**MaoC domain protein (PP_4817) in Pseudomonas putida [Q88DK8]**

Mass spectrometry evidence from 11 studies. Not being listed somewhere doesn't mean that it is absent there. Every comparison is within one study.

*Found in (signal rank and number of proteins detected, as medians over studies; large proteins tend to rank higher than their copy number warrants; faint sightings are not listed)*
• cultured cells [no. 780 of 2100 (11 studies, middle half 660 to 890)]

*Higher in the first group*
• fleQ deletion vs parent strain, in engineered Pseudomonas putida KT2440 strain 2162 cells: 2.6× (n=4)
• gacA deletion vs parent strain, in engineered Pseudomonas putida KT2440 strain 2162 cells: 2.4× (n=4)
• isoprenol vs no isoprenol, in Pseudomonas putida KT2440 strain HGL0640 cultured in M9 glucose medium: 2.4× (n=3)
• 24 h vs 8 h in deepwell plates, in Pseudomonas putida KT2440 engineered strain 2595: 2.1× (n=3)
• 48 h vs 8 h in deepwell plates, in Pseudomonas putida KT2440 engineered strain 2595: 2.2× (n=3)
• 24 h vs 8 h in tubes, in Pseudomonas putida KT2440 engineered strain 2595: 1.9× (n=3)
• 48 h vs 8 h in tubes, in Pseudomonas putida KT2440 engineered strain 2595: 2.4× (n=3)
• CRISPRi PP_0368+PP_0437 vs control strain, in Pseudomonas putida KT2440 CRISPRi strains engineered for isoprenol production: 1.9× (n=3)
• CRISPRi PP_0368+PP_0528+PP_0812 vs control strain, in Pseudomonas putida KT2440 CRISPRi strains engineered for isoprenol production: 1.7× (n=3)
• CRISPRi PP_0368+PP_0751+PP_0812+PP_0815 vs control strain, in Pseudomonas putida KT2440 CRISPRi strains engineered for isoprenol production: 2.3× (n=3)
• CRISPRi PP_0368+PP_0751+PP_0812 vs control strain, in Pseudomonas putida KT2440 CRISPRi strains engineered for isoprenol production: 1.7× (n=3); this study has 9 more such comparisons

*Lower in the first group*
• p-coumarate added to D-alanine and L-malate vs D-alanine and L-malate alone, in engineered Pseudomonas putida KT2440 strain grown in M9 minimal medium: 2.1× (n=3)
• 0.5 uM PQQ vs DMSO, start-phase culture, in Pseudomonas putida KT2440 cells: 1.7× (n=4)